**Mouse epididymal white adipose tissue after diet-induced obesity and a return to chow, versus lean controls (1 to 223 of 1341)**

Mice were made obese with 4 weeks of high-fat diet and then switched to regular chow for 4 weeks to lose weight. They were compared with mice kept on chow for the full 8 weeks, and the epididymal visceral fat pad was analysed whole. Obesity recruits macrophages and drives fibrosis in this depot, and the question is how far it recovers once fat mass is lost.

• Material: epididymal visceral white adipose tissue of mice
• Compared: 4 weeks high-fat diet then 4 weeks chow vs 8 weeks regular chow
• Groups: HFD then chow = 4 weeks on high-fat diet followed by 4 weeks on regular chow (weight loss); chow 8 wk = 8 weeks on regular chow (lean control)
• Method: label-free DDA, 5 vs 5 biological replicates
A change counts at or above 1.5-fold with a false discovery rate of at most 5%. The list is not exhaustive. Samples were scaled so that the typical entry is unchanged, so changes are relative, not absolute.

Of 2461 proteins tested, 657 were higher and 684 lower in “HFD then chow” than in “chow 8 wk”.

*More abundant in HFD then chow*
• Arhgap25, Rho GTPase-activating protein 25 [Q8BYW1]: 65×, q=5e-09
• Pld3, 5'-3' exonuclease PLD3 [O35405]: 63×, q=1e-07
• Ptgr1, Prostaglandin reductase 1 [Q91YR9]: 39×, q=8e-05
• Ptpn6, Tyrosine-protein phosphatase non-receptor type 6 [P29351]: 39×, q=9e-07
• Col12a1, Collagen alpha-1(XII) chain [Q60847]: 38×, q=1e-06
• Hk3, Hexokinase-3 [Q3TRM8]: 31×, q=9e-07
• Evl, Ena/VASP-like protein [P70429]: 31×, q=5e-06
• Ctss, Cathepsin S [O70370]: 27×, q=3e-06
• Myo5a, Unconventional myosin-Va [Q99104]: 22×, q=1e-06
• Ncf4, Neutrophil cytosol factor 4 [P97369]: 21×, q=6e-07
• Gla, Alpha-galactosidase A [P51569]: 20×, q=9e-05
• Ppp1r9b, Neurabin-2 [Q6R891]: 18×, q=7e-06
• Xrn2, 5'-3' exoribonuclease 2 [Q9DBR1]: 18×, q=4e-05
• Ptpre, Receptor-type tyrosine-protein phosphatase epsilon [P49446]: 18×, q=6e-05
• Ctsa, Lysosomal protective protein [P16675]: 18×, q=0.0001
• Slc37a2, Glucose-6-phosphate exchanger SLC37A2 [Q9WU81]: 17×, q=0.0005
• Siglec1, Sialoadhesin [Q62230]: 17×, q=3e-08
• Hmox1, Heme oxygenase 1 [P14901]: 17×, q=2e-08
• Gusb, Beta-glucuronidase [P12265]: 16×, q=2e-08
• Mpeg1, Macrophage-expressed gene 1 protein [A1L314]: 15×, q=6e-06
• Syk, Tyrosine-protein kinase SYK [P48025]: 15×, q=8e-05
• Lyz2, Lysozyme C-2 [P08905]: 15×, q=1e-08
• Ncf1, Neutrophil cytosol factor 1 [Q09014]: 14×, q=5e-06
• Nceh1, Neutral cholesterol ester hydrolase 1 [Q8BLF1]: 14×, q=5e-09
• Rab11fip5, Rab11 family-interacting protein 5 [Q8R361]: 14×, q=5e-06
• Arhgap45, Rho GTPase-activating protein 45 [Q3TBD2]: 14×, q=9e-05
• Hist1h2ap/Hist1h2ao/Hist1h2an/…, Histone H2A type 1-P [C0HKE9]: 13×, q=0.01
• Gaa, Lysosomal alpha-glucosidase [P70699]: 13×, q=6e-06
• Arhgef1, Rho guanine nucleotide exchange factor 1 [Q61210]: 13×, q=4e-06
• Btk, Tyrosine-protein kinase BTK [P35991]: 13×, q=4e-06
• Akr1b7, Aldo-keto reductase family 1 member B7 [P21300]: 13×, q=2e-05
• Sh3bgrl3, SH3 domain-binding glutamic acid-rich-like protein 3 [Q91VW3]: 12×, q=1e-05
• Hcls1, Hematopoietic lineage cell-specific protein [P49710]: 12×, q=3e-06
• Ptgs1, Prostaglandin G/H synthase 1 [P22437]: 12×, q=0.0002
• Galns, N-acetylgalactosamine-6-sulfatase [Q571E4]: 12×, q=0.0001
• Creg1, Protein CREG1 [O88668]: 12×, q=3e-06
• Lipa, Lysosomal acid lipase/cholesteryl ester hydrolase [Q9Z0M5]: 11×, q=0.0009
• Myo1e, Unconventional myosin-Ie [E9Q634]: 11×, q=2e-08
• Capg, Macrophage-capping protein [P24452]: 11×, q=2e-09
• Nes, Nestin [Q6P5H2]: 11×, q=4e-05
• Fcgr3, Low affinity immunoglobulin gamma Fc region receptor III [P08508]: 11×, q=3e-05
• Psap, Prosaposin [Q61207]: 11×, q=2e-06
• Cotl1, Coactosin-like protein [Q9CQI6]: 11×, q=2e-07
• Sdcbp, Syntenin-1 [O08992]: 11×, q=7e-06
• Apobr, Apolipoprotein B receptor [Q8VBT6]: 11×, q=7e-06
• Ptprc, Receptor-type tyrosine-protein phosphatase C [P06800]: 11×, q=2e-05
• Kcnab2, Voltage-gated potassium channel subunit beta-2 [P62482]: 10×, q=0.0002
• Trmu, Mitochondrial tRNA-specific 2-thiouridylase 1 [Q9DAT5]: 10×, q=2e-05
• Snrpd2, Small nuclear ribonucleoprotein Sm D2 [P62317]: 9.8×, q=3e-05
• Akr1b8, Aldose reductase-related protein 2 [P45377]: 9.8×, q=1e-08
• Fkbp10, Peptidyl-prolyl cis-trans isomerase FKBP10 [Q61576]: 9.6×, q=6e-07
• Ctsd, Cathepsin D [P18242]: 9.5×, q=3e-08
• Tmem165, Putative divalent cation/proton antiporter TMEM165 [P52875]: 9.2×, q=5e-06
• Umps, Uridine 5'-monophosphate synthase [P13439]: 9.1×, q=4e-06
• Npm1, Nucleophosmin [Q61937]: 9×, q=6e-06
• Renbp, N-acylglucosamine 2-epimerase [P82343]: 8.8×, q=0.001
• Npl, N-acetylneuraminate lyase [Q9DCJ9]: 8.7×, q=3e-06
• Lgmn, Legumain [O89017]: 8.6×, q=2e-09
• Washc4, WASH complex subunit 4 [Q3UMB9]: 8.6×, q=0.02
• Flnc, Filamin-C [Q8VHX6]: 8.5×, q=4e-06
• Icam1, Intercellular adhesion molecule 1 [P13597]: 8.5×, q=2e-05
• Trpv2, Transient receptor potential cation channel subfamily V member 2 [Q9WTR1]: 8.1×, q=3e-05
• S100a4, Protein S100-A4 [P07091]: 8×, q=3e-08
• Itgb2, Integrin beta-2 [P11835]: 7.9×, q=1e-08
• Gclm, Glutamate--cysteine ligase regulatory subunit [O09172]: 7.8×, q=2e-06
• Gpam, Glycerol-3-phosphate acyltransferase 1, mitochondrial [Q61586]: 7.8×, q=4e-06
• Scpep1, Retinoid-inducible serine carboxypeptidase [Q920A5]: 7.8×, q=9e-06
• Adcy6, Adenylate cyclase type 6 [Q01341]: 7.7×, q=0.01
• Pld4, 5'-3' exonuclease PLD4 [Q8BG07]: 7.6×, q=2e-05
• Stab1, Stabilin-1 [Q8R4Y4]: 7.6×, q=7e-05
• Dennd4c, DENN domain-containing protein 4C [A6H8H2]: 7.6×, q=7e-06
• Amdhd2, N-acetylglucosamine-6-phosphate deacetylase [Q8JZV7]: 7.5×, q=2e-05
• Fkbp15, FK506-binding protein 15 [Q6P9Q6]: 7.5×, q=0.0002

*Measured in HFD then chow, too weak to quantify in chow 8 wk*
• Smc1a, Structural maintenance of chromosomes protein 1A [Q9CU62]: 5/5 replicates
• Gpnmb, Transmembrane glycoprotein NMB [Q99P91]: 5/5 replicates
• Itgax, Integrin alpha-X [Q9QXH4]: 5/5 replicates
• Adss1, Adenylosuccinate synthetase isozyme 1 [P28650]: 5/5 replicates
• Il1rn, Interleukin-1 receptor antagonist protein [P25085]: 5/5 replicates
• Apobec1, C->U-editing enzyme APOBEC-1 [P51908]: 5/5 replicates
• Pycard, Apoptosis-associated speck-like protein containing a CARD [Q9EPB4]: 5/5 replicates
• Cdk18, Cyclin-dependent kinase 18 [Q04899]: 5/5 replicates
• Ampd3, AMP deaminase 3 [O08739]: 5/5 replicates
• Elmo1, Engulfment and cell motility protein 1 [Q8BPU7]: 5/5 replicates
• Grk2, Beta-adrenergic receptor kinase 1 [Q99MK8]: 5/5 replicates
• Cyp1b1, Cytochrome P450 1B1 [Q64429]: 5/5 replicates
• Slc25a13, Electrogenic aspartate/glutamate antiporter SLC25A13, mitochondrial [Q9QXX4]: 5/5 replicates
• Slc11a1, Natural resistance-associated macrophage protein 1 [P41251]: 5/5 replicates
• Ly9, T-lymphocyte surface antigen Ly-9 [Q01965]: 5/5 replicates
• Hvcn1, Voltage-gated hydrogen channel 1 [Q3U2S8]: 5/5 replicates
• Ptges3, Prostaglandin E synthase 3 [Q9R0Q7]: 5/5 replicates
• Nhlrc3, NHL repeat-containing protein 3 [Q8CCH2]: 5/5 replicates
• Was, Actin nucleation-promoting factor WAS [P70315]: 5/5 replicates
• Taok3, Serine/threonine-protein kinase TAO3 [Q8BYC6]: 5/5 replicates
• Lpxn, Leupaxin [Q99N69]: 5/5 replicates
• Snx27, Sorting nexin-27 [Q3UHD6]: 4/5 replicates
• Ddx39a, ATP-dependent RNA helicase DDX39A [Q8VDW0]: 5/5 replicates
• Skap2, Src kinase-associated phosphoprotein 2 [Q3UND0]: 5/5 replicates
• Vit, Vitrin [Q8VHI5]: 4/5 replicates
• Lrrc20, Leucine-rich repeat-containing protein 20 [Q8CI70]: 5/5 replicates
• Slc12a9, Solute carrier family 12 member 9 [Q99MR3]: 5/5 replicates
• Dlgap4, Disks large-associated protein 4 [B1AZP2]: 4/5 replicates
• Lemd2, LEM domain-containing protein 2 [Q6DVA0]: 4/5 replicates
• Rabep1, Rab GTPase-binding effector protein 1 [O35551]: 4/5 replicates
• Cdc5l, Cell division cycle 5-like protein [Q6A068]: 5/5 replicates
• Eps8, Epidermal growth factor receptor kinase substrate 8 [Q08509]: 5/5 replicates
• Oxr1, Oxidation resistance protein 1 [Q4KMM3]: 4/5 replicates
• Slc29a3, Equilibrative nucleoside transporter 3 [Q99P65]: 5/5 replicates
• Nup62, Nuclear pore glycoprotein p62 [Q63850]: 5/5 replicates
• Clptm1, Putative lipid scramblase CLPTM1 [Q8VBZ3]: 5/5 replicates
• Vps18, Vacuolar protein sorting-associated protein 18 homolog [Q8R307]: 5/5 replicates
• Golga4, Golgin subfamily A member 4 [Q91VW5]: 5/5 replicates
• Stx5, Syntaxin-5 [Q8K1E0]: 5/5 replicates
• Dnase1l1, Deoxyribonuclease-1-like 1 [Q9D7J6]: 5/5 replicates
• Plcg2, 1-phosphatidylinositol 4,5-bisphosphate phosphodiesterase gamma-2 [Q8CIH5]: 5/5 replicates
• Tcerg1, Transcription elongation regulator 1 [Q8CGF7]: 4/5 replicates
• Mmp2, 72 kDa type IV collagenase [P33434]: 4/5 replicates
• Babam1, BRISC and BRCA1-A complex member 1 [Q3UI43]: 4/5 replicates
• Dock10, Dedicator of cytokinesis protein 10 [Q8BZN6]: 4/5 replicates
• Mthfd1l, Monofunctional C1-tetrahydrofolate synthase, mitochondrial [Q3V3R1]: 4/5 replicates
• Strn4, Striatin-4 [P58404]: 5/5 replicates
• Ciapin1, Anamorsin [Q8WTY4]: 4/5 replicates

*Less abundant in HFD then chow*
• Sntb1, Beta-1-syntrophin [Q99L88]: 48×, q=0.001
• Anapc1, Anaphase-promoting complex subunit 1 [P53995]: 47×, q=1e-07
• Folh1, Glutamate carboxypeptidase 2 [O35409]: 47×, q=2e-07
• Itih3, Inter-alpha-trypsin inhibitor heavy chain H3 [Q61704]: 43×, q=0.002
• Aspa, Aspartoacylase [Q8R3P0]: 28×, q=4e-05
• Pck1, Phosphoenolpyruvate carboxykinase, cytosolic [GTP] [Q9Z2V4]: 28×, q=8e-07
• Sult1a1, Sulfotransferase 1A1 [P52840]: 27×, q=8e-06
• Ivd, Isovaleryl-CoA dehydrogenase, mitochondrial [Q9JHI5]: 26×, q=9e-06
• Lonp2, Lon protease homolog 2, peroxisomal [Q9DBN5]: 22×, q=9e-05
• Hspa12b, Heat shock 70 kDa protein 12B [Q9CZJ2]: 18×, q=3e-06
• Rgcc, Regulator of cell cycle RGCC [Q9DBX1]: 17×, q=3e-06
• Reep6, Receptor expression-enhancing protein 6 [Q9JM62]: 17×, q=3e-07
• Phyhd1, Phytanoyl-CoA dioxygenase domain-containing protein 1 [Q9DB26]: 16×, q=2e-05
• Enpep, Glutamyl aminopeptidase [P16406]: 16×, q=1e-08
• Npr3, Atrial natriuretic peptide receptor 3 [P70180]: 14×, q=1e-07
• Ehd3, EH domain-containing protein 3 [Q9QXY6]: 14×, q=4e-05
• Uqcr10, Cytochrome b-c1 complex subunit 9 [Q8R1I1]: 14×, q=0.0009
• Nnmt, Nicotinamide N-methyltransferase [O55239]: 13×, q=4e-05
• Prxl2b, Prostamide/prostaglandin F synthase [Q9DB60]: 13×, q=4e-08
• Kif16b, Kinesin-like protein KIF16B [B1AVY7]: 13×, q=0.01
• Hspa12a, Heat shock 70 kDa protein 12A [Q8K0U4]: 13×, q=1e-07
• Steap4, Metalloreductase STEAP4 [Q923B6]: 13×, q=1e-06
• Aldh3b2, Aldehyde dehydrogenase family 3 member B2 [E9Q3E1]: 13×, q=1e-08
• Gpt2, Alanine aminotransferase 2 [Q8BGT5]: 13×, q=0.0002
• Cfi, Complement factor I [Q61129]: 13×, q=5e-05
• Ca3, Carbonic anhydrase 3 [P16015]: 11×, q=2e-08
• Plcd1, 1-phosphatidylinositol 4,5-bisphosphate phosphodiesterase delta-1 [Q8R3B1]: 11×, q=3e-06
• Rtn2, Reticulon-2 [O70622]: 11×, q=8e-05
• Csad, Cysteine sulfinic acid decarboxylase [Q9DBE0]: 10×, q=7e-06
• Aacs, Acetoacetyl-CoA synthetase [Q9D2R0]: 10×, q=2e-07
• Cd1d1, Antigen-presenting glycoprotein CD1d1 [P11609]: 10×, q=3e-05
• Cavin2, Caveolae-associated protein 2 [Q63918]: 10×, q=8e-08
• Itga6, Integrin alpha-6 [Q61739]: 10×, q=5e-06
• Arfgef1, Brefeldin A-inhibited guanine nucleotide-exchange protein 1 [G3X9K3]: 9.9×, q=0.0004
• Acss3, Acyl-CoA synthetase short-chain family member 3, mitochondrial [Q14DH7]: 9.9×, q=0.0004
• Lpin1, Phosphatidate phosphatase LPIN1 [Q91ZP3]: 9.8×, q=4e-06
• Fgf1, Fibroblast growth factor 1 [P61148]: 9.6×, q=3e-05
• Abcd2, ATP-binding cassette sub-family D member 2 [Q61285]: 9.6×, q=2e-08
• Itih5, Inter-alpha-trypsin inhibitor heavy chain H5 [Q8BJD1]: 9.4×, q=7e-08
• Kif3b, Kinesin-like protein KIF3B [Q61771]: 9×, q=6e-05
• Gstz1, Maleylacetoacetate isomerase [Q9WVL0]: 9×, q=1e-09
• Gpld1, Phosphatidylinositol-glycan-specific phospholipase D [O70362]: 8.9×, q=0.0001
• Acaca, Acetyl-CoA carboxylase 1 [Q5SWU9]: 8.9×, q=1e-06
• Pde3b, cGMP-inhibited 3',5'-cyclic phosphodiesterase 3B [Q61409]: 8.7×, q=0.0004
• Agpat2, 1-acyl-sn-glycerol-3-phosphate acyltransferase beta [Q8K3K7]: 8.6×, q=0.0003
• Adhfe1, Hydroxyacid-oxoacid transhydrogenase, mitochondrial [Q8R0N6]: 8.6×, q=0.0002
• Adipoq, Adiponectin [Q60994]: 8.5×, q=2e-08
• Gstk1, Glutathione S-transferase kappa 1 [Q9DCM2]: 8.4×, q=7e-05
• Phgdh, D-3-phosphoglycerate dehydrogenase [Q61753]: 8.4×, q=4e-08
• Akt2, RAC-beta serine/threonine-protein kinase [Q60823]: 8.3×, q=3e-06
• Cdh5, Cadherin-5 [P55284]: 8.1×, q=0.002
• Sgcd, Delta-sarcoglycan [P82347]: 8.1×, q=6e-06
• Ddah1, N(G),N(G)-dimethylarginine dimethylaminohydrolase 1 [Q9CWS0]: 8×, q=0.004
• Fnta, Protein farnesyltransferase/geranylgeranyltransferase type-1 subunit alpha [Q61239]: 8×, q=5e-06
• Abat, 4-aminobutyrate aminotransferase, mitochondrial [P61922]: 7.8×, q=0.0002
• Art3, Ecto-ADP-ribosyltransferase 3 [Q8R2G4]: 7.8×, q=1e-08
• Tpmt, Thiopurine S-methyltransferase [O55060]: 7.7×, q=0.01
• Agrn, Agrin [A2ASQ1]: 7.7×, q=6e-05
• Bcap31, B-cell receptor-associated protein 31 [Q61335]: 7.7×, q=0.008
• Fasn, Fatty acid synthase [P19096]: 7.6×, q=2e-07
• Nudt7, Peroxisomal coenzyme A diphosphatase NUDT7 [Q99P30]: 7.6×, q=7e-05
• Etfrf1, Electron transfer flavoprotein regulatory factor 1 [Q91V16]: 7.6×, q=0.0008
• Cmbl, Carboxymethylenebutenolidase homolog [Q8R1G2]: 7.4×, q=1e-07
• Akap12, A-kinase anchor protein 12 [Q9WTQ5]: 7.3×, q=2e-08
• Rasip1, Ras-interacting protein 1 [Q3U0S6]: 7.1×, q=9e-05
• Cavin3, Caveolae-associated protein 3 [Q91VJ2]: 7.1×, q=4e-08
• Col4a1, Collagen alpha-1(IV) chain [P02463]: 7×, q=0.0003
• Slc25a35, Solute carrier family 25 member 35 [Q5SWT3]: 6.9×, q=0.004
• Tmlhe, Trimethyllysine dioxygenase, mitochondrial [Q91ZE0]: 6.9×, q=0.0003
• Lipe, Hormone-sensitive lipase [P54310]: 6.7×, q=1e-08
• C5, Complement C5 [P06684]: 6.7×, q=0.002
• Fhl1, Four and a half LIM domains protein 1 [P97447]: 6.7×, q=9e-05
• Plin1, Perilipin-1 [Q8CGN5]: 6.7×, q=1e-08

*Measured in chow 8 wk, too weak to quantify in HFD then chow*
• Sgcb, Beta-sarcoglycan [P82349]: 5/5 replicates
• Cyp2e1, Cytochrome P450 2E1 [Q05421]: 5/5 replicates
• Lypla1, Acyl-protein thioesterase 1 [P97823]: 5/5 replicates
• Mme, Neprilysin [Q61391]: 5/5 replicates
• Lgals12, Galectin-12 [Q91VD1]: 5/5 replicates
• Cd300lg, CMRF35-like molecule 9 [Q1ERP8]: 5/5 replicates
• Aqp7, Aquaporin-7 [O54794]: 5/5 replicates
• Prodh, Proline dehydrogenase 1, mitochondrial [Q9WU79]: 5/5 replicates
• Cdc42ep1, Cdc42 effector protein 1 [Q91W92]: 5/5 replicates
• Glb1l2, Beta-galactosidase-1-like protein 2 [Q3UPY5]: 5/5 replicates
• Nit1, Deaminated glutathione amidase [Q8VDK1]: 5/5 replicates
• Apoh, Beta-2-glycoprotein 1 [Q01339]: 5/5 replicates
• Eepd1, Endonuclease/exonuclease/phosphatase family domain-containing protein 1 [Q3TGW2]: 5/5 replicates
• Stxbp3, Syntaxin-binding protein 3 [Q60770]: 5/5 replicates
• Gnpat, Dihydroxyacetone phosphate acyltransferase [P98192]: 5/5 replicates
• Thnsl2, Threonine synthase-like 2 [Q80W22]: 5/5 replicates
• Nos3, Nitric oxide synthase 3 [P70313]: 5/5 replicates
• Idi1, Isopentenyl-diphosphate Delta-isomerase 1 [P58044]: 5/5 replicates
• Fry, Protein furry homolog [E9Q8I9]: 5/5 replicates
• Efnb1, Ephrin-B1 [P52795]: 4/5 replicates
• Dhx32, Putative pre-mRNA-splicing factor ATP-dependent RNA helicase DHX32 [Q8BZS9]: 5/5 replicates
• Tkfc, Triokinase/FMN cyclase [Q8VC30]: 4/5 replicates
• Apoc2, Apolipoprotein C-II [Q05020]: 5/5 replicates
• Dnaja4, DnaJ homolog subfamily A member 4 [Q9JMC3]: 4/5 replicates
• Rhoq, Rho-related GTP-binding protein RhoQ [Q8R527]: 4/5 replicates
• Serhl, Serine hydrolase-like protein [Q9EPB5]: 5/5 replicates
• Oxsm, 3-oxoacyl-[acyl-carrier-protein] synthase, mitochondrial [Q9D404]: 4/5 replicates
• Ttc7b, Tetratricopeptide repeat protein 7B [E9Q6P5]: 4/5 replicates
• Stim2, Stromal interaction molecule 2 [P83093]: 5/5 replicates

After weight loss the fat still carries a strong macrophage and lysosomal signature. Itgax and Gpnmb were detected in this group but not in lean controls, and cathepsin S, lysozyme C-2 and Mpeg1 are raised many-fold. Adipocyte proteins such as cytosolic PEPCK and Sult1a1 remain low, and aquaporin-7 and galectin-12 were not detected, so differences in cell composition likely contribute alongside changes within adipocytes.